Title: Mus musculus Calpain-15 (Capn15) [Q9JLG8]

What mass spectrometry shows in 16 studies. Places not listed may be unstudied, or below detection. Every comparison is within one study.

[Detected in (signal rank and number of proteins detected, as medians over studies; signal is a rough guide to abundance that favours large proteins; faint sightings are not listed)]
• small intestine | #2800 of 6900 (1 study)
• blood progenitor cells | #4600 of 8300 (1 study)
• MIN6 cells | #4800 of 8300 (1 study)
• embryonic fibroblasts | #5200 of 9000 (1 study)
• bone marrow inflammatory monocytes | #4600 of 6700 (1 study)
• B cells | #5200 of 7500 (1 study)
• CD8+ T cells | #5300 of 7900 (1 study)
• bone marrow-derived macrophages | #5400 of 7800 (1 study)
• brain | #6200 of 9700 (2 studies, 5800 to 6500)

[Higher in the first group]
• Ndufs4 knockout vs non-targeting control, in allograft tumors of mouse melanoma cells grown in C57BL/6 mice: 1.4-fold (n=4)

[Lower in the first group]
• IgE, IL-4 and IL-33 vs untreated, in cultured primary mouse mast cells: 1.7-fold (n=4)

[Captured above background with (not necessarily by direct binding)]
• Homer1 intrabody-TurboID vs control TurboID, in biotinylated proteins captured from hippocampal CA1 pyramidal neurons of mice: quantified only in Homer1-TurboID (n=4)

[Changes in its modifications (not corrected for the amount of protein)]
• S311 phosphorylation (Q9JLG8): HBSS starvation (1 h) vs fed DMEM, in ULK1-re-expressing cells, in ULK1/ULK2 double knockout mouse embryonic fibroblasts: 2.7-fold lower (n=5)
• S345 phosphorylation (Q9JLG8): cisplatin (5 µM, 4 h) vs untreated, in mouse embryonic stem cells grown in SILAC medium: 6.2-fold lower (n=6)
• S345 phosphorylation (Q9JLG8): etoposide (0.5 µM, 4 h) vs untreated, in mouse embryonic stem cells grown in SILAC medium: 5.3-fold lower (n=2)
• S345 and/or S348 phosphorylation (Q9JLG8): 4OHT induction of cRAF-ErT2 (2 h) vs non-induced, both with DMSO, in Erk1-knockout, Erk2-null mouse embryonic stem cells expressing analogue-sensitive Erk2 Q103A and inducible cRAF-ErT2: 1.8-fold higher (n=3)
• S345 and/or S348 phosphorylation (Q9JLG8): 1-NM-PP1 vs DMSO pretreatment, both with 4OHT induction, in Erk1-knockout, Erk2-null mouse embryonic stem cells expressing analogue-sensitive Erk2 Q103A and inducible cRAF-ErT2: 1.7-fold lower (n=3)